== TGGT1_308810B – rhoptry neck protein RON9 in Toxoplasma gondii ==

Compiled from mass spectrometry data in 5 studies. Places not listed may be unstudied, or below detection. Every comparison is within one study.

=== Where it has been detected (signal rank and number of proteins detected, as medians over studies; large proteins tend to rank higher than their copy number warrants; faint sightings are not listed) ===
tachyzoites; rank 800 of 4400 (3 studies, 600 to 830)
cultured cells; rank 880 of 2600 (1 study)

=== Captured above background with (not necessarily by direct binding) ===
anti-HA immunoprecipitations from Toxoplasma gondii tachyzoites; SDHB-HA pull-down vs QCR2-HA pull-down: quantified only in SDHB-HA IP (n=4)